== Developmentally-regulated GTP-binding protein 1 (DRG1), Bos taurus ==

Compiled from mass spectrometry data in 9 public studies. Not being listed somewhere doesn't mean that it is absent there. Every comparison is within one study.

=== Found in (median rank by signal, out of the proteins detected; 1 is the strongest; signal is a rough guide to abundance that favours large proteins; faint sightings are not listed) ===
* blastocyst	rank 710 of 2200 (2 studies, 540 to 880)
* granulosa cells	rank 1100 of 4100 (1 study)
* myoblasts	rank 1400 of 4800 (1 study)
* rumen epithelium	rank 1500 of 3000 (1 study)
* kidney	rank 2300 of 5200 (1 study)
* submandibular gland	rank 1800 of 3100 (1 study)
* MDBK cells (Bos taurus with Caprine alphaherpesvirus 1)	rank 2000 of 3100 (1 study)
* MDBK cells	rank 2100 of 3100 (1 study)

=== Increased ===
* pools of 4 in vivo-developed embryos from Holstein donor cows; blastocyst vs 8-12 cell stage: 6.7-fold (n=4)

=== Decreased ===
* primary bovine myoblast lines derived from skeletal muscle and expanded in culture; conventional differentiation medium vs undifferentiated myoblasts in myoblast medium: 1.4-fold (n=2)